Title: CgPICR_002492, ATP synthase subunit beta in Cricetulus griseus [G3HRN0]

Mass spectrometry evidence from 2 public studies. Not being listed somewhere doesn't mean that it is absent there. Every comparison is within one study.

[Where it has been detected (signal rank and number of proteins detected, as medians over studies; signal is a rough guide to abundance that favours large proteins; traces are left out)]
V79 cells | no. 6 of 2200 (1 study)
CHO cells | no. 320 of 1100 (1 study)

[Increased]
concentrated feed (hyperosmolality) vs control medium addition, day 6 — CHO DP-12 cells in fed-batch suspension culture, day 6 — 1.5× (n=4)